Title: CHLRE_03g169900v5, CR008 protein, Chlamydomonas reinhardtii

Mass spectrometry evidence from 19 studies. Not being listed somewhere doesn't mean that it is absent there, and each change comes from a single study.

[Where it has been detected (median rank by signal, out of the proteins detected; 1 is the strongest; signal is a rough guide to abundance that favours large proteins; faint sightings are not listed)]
cultured cells  #1200 of 2600 (17 studies, middle half 1000 to 1300)

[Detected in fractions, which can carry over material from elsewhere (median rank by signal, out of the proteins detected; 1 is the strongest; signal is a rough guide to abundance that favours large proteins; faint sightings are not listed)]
thylakoids, BN-PAGE gel region  #160 of 820 (1 study)
cultured cells, thylakoid membranes  #310 of 1300 (1 study)

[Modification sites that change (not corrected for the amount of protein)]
T88 phosphorylation (CHLRE_03g169900v5): high light for 24 h vs normal light [Chlamydomonas reinhardtii cells grown photoautotrophically in TP medium (strains CC-124, CC-125 and CC-4375 IFT46::YFP)]: 3.8-fold higher (n=12)